**Lig4 DNA ligase 4 in Mus musculus**

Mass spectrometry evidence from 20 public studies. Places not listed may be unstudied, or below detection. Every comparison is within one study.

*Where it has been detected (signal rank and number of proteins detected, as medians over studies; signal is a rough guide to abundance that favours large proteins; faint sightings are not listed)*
• Neuro-2a cells; #1000 of 1900 (1 study)
• MII oocytes; #1700 of 5200 (2 studies, 1400 to 2100)
• late 1-cell embryo; #1900 of 5200 (2 studies, 1500 to 2300)
• late 2-cell embryo; #2100 of 5200 (2 studies, 1700 to 2400)
• Hepa 1-6 cells; #2600 of 7800 (1 study)
• NSC-34 cells; #2600 of 6300 (1 study)
• full-grown oocytes; #2300 of 4200 (1 study)
• embryonic fibroblasts; #3800 of 8400 (2 studies, 3600 to 4000)
• cortical astrocytes; #3400 of 6500 (1 study)
• N9 microglia; #3900 of 6300 (1 study)
• microglia; #4400 of 7400 (1 study)
• muscle stem cells; #4400 of 6900 (1 study)
• spinal cord macrophages; #5100 of 8400 (1 study)
• thymus; #5100 of 7900 (2 studies, 4800 to 5300)
• anterior presomitic mesoderm; #5300 of 7800 (1 study)

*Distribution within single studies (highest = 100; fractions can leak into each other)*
• MII oocytes 100, late 1-cell embryo 87, late 2-cell embryo 81, 4-cell embryo 65, down to blastocyst 23

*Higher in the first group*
• TLR9 ligand added vs none, in wild-type B cells stimulated with anti-IgM and anti-CD40 [splenic CD23+ B cells from mice, purified and stimulated in vitro]: 2.2-fold (n=4)
• TLR9 ligand added vs none, in Rock1 knockout B cells stimulated with anti-IgM and anti-CD40 [splenic CD23+ B cells from mice, purified and stimulated in vitro]: 2.2-fold (n=4)
• 50 nM rapamycin (40 h) vs DMSO in Elp3 knockout cells [mouse EPP2 pancreatic cancer cells with doxycycline-induced Cas9]: 1.8-fold (n=5)
• Ndufs4 knockout vs non-targeting control [allograft tumors of mouse melanoma cells grown in C57BL/6 mice]: 1.3-fold (n=4)
• CpG vs mock [MutuDC dendritic cell line from mouse]: 2.9-fold (n=3)
• LPS (24 h) vs untreated [mouse RAW 264.7 macrophage cells]: 8.5-fold (n=3)
• zygotene vs leptotene spermatocytes [sorted male germ cells from mouse testis]: 1.5-fold (n=3)

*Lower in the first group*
• leukemia with heterozygous mutant IL7R vs control pro/pre-B cells [sorted CD45-intermediate B220-intermediate IgM-negative pro- and pre-B cell precursors from bone marrow of mice]: 2.2-fold (n=3)
• Elp3 knockout vs control, both DMSO [mouse EPP2 pancreatic cancer cells with doxycycline-induced Cas9]: 1.5-fold (n=5)
• 4F mini-oocytes (day 21) vs in vivo fully grown oocytes [oocyte-like cells (mini-oocytes) induced in culture from mouse embryonic stem cells vs fully grown oocytes collected from ovaries of mice]: quantified only in In vivo oocytes (n=3)